## Ribosomal_S13_N domain-containing protein (PLEOSDRAFT_1091806), Pleurotus ostreatus [A0A067NUF2]

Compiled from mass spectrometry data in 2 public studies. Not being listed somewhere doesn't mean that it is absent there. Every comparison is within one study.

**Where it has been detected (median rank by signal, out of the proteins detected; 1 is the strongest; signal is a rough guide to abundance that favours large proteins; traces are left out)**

* cultured cells | rank 86 of 3500 (2 studies, 78 to 93)

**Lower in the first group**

* xylose only vs glucose only as carbon source [Pleurotus ostreatus mycelium grown in submerged culture]: 1.9-fold (n=2)
* 30% glucose/70% xylose vs glucose only as carbon source [Pleurotus ostreatus mycelium grown in submerged culture]: 1.6-fold (n=2)